## Xenopus tropicalis hnrnpu (Heterogeneous nuclear ribonucleoprotein U (scaffold attachment factor A))

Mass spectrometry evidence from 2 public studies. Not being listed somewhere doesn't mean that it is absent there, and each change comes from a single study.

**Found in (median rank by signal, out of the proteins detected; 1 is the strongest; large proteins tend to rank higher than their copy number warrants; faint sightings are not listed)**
• embryo	#410 of 1900 (1 study)
• toe tip with claw	#580 of 2100 (1 study)
• toe tip	#700 of 2300 (1 study)
• back skin	#1100 of 2100 (1 study)

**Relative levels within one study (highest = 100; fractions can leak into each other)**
• toe tip with claw 100, toe tip 72, back skin 28

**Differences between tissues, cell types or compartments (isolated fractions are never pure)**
• Xenopus tropicalis; clawed inner toe tips vs back skin: 3.6-fold higher (n=3)